# B4GALT4 – Beta-1,4-galactosyltransferase 4 in Bos taurus

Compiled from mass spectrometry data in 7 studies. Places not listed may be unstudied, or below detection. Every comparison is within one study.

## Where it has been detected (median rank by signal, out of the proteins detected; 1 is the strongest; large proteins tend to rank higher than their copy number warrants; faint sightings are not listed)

- cumulus cells — no. 390 of 2100 (1 study)
- embryo — no. 630 of 1700 (1 study)
- oocytes — no. 440 of 840 (1 study)
- 8-12 cell embryo — no. 680 of 1600 (1 study)
- 4-6 cell embryo — no. 720 of 1600 (1 study)
- sperm — no. 1000 of 1700 (1 study)
- myoblasts — no. 2000 of 4800 (1 study)
- granulosa cells — no. 2200 of 4100 (1 study)

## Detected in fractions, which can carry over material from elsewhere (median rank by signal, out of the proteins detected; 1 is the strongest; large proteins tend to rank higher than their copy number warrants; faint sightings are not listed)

- seminal plasma, extracellular vesicles — no. 260 of 1800 (1 study)